# Mrpl27 (Mitochondrial ribosomal protein L27) in Rattus norvegicus

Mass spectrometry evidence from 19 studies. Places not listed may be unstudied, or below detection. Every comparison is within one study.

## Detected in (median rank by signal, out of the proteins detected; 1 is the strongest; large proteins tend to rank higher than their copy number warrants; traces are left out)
kidney tubules [rank 1400 of 5900 (1 study)]
atrial cardiomyocytes [rank 1700 of 4400 (1 study)]
glomerulus [rank 2000 of 6200 (1 study)]
right ventricle [rank 1900 of 5300 (1 study)]
left ventricle [rank 2000 of 5400 (1 study)]
INS-1 cells [rank 2000 of 5000 (1 study)]
INS-1E cells [rank 3000 of 10000 (1 study)]
heart left ventricle [rank 1700 of 3300 (1 study)]
heart [rank 2500 of 6400 (3 studies, 2200 to 3300)]
cultured neuronal cells [rank 2600 of 6300 (1 study)]
left atrium [rank 2600 of 5600 (1 study)]
neurointermediate lobe of pituitary [rank 3000 of 7400 (2 studies, 2700 to 3200)]
primitive heart tube [rank 3100 of 7100 (1 study)]
right atrium [rank 2900 of 5700 (1 study)]
heart primordium [rank 3400 of 7200 (1 study)]
cardiomyocytes [rank 3100 of 5500 (1 study)]
bone marrow mesenchymal stromal cells [rank 3800 of 7300 (1 study)]
spinal cord [rank 4000 of 6900 (2 studies, 3400 to 4600)]

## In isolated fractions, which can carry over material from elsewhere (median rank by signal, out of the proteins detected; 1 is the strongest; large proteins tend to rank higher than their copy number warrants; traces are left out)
INS-1E cells, membranes [rank 1800 of 9300 (1 study)]
INS-1E cells, nucleus [rank 2800 of 9300 (1 study)]

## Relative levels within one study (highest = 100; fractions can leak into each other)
left ventricle 100, right ventricle 99, left atrium 62, right atrium 45
fractions of INS-1E cells: membranes 100, nucleus 50, whole 49

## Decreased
membrane-enriched fraction of rat L6 myoblast cell line differentiated into myotubes; 1 day of differentiation vs undifferentiated myoblasts: 1.3x (n=3)
neonatal rat ventricular myocytes in culture; Tbx18 transduction vs GFP transduction: 1.4x (n=5)

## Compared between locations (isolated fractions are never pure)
Rattus norvegicus INS-1E cells; membrane fraction vs total lysate: 1.6x higher (n=3)
heart tissue of rats; left atrium vs left ventricle: 1.6x lower (n=3)
heart tissue of rats; right atrium vs right ventricle: 2.2x lower (n=3)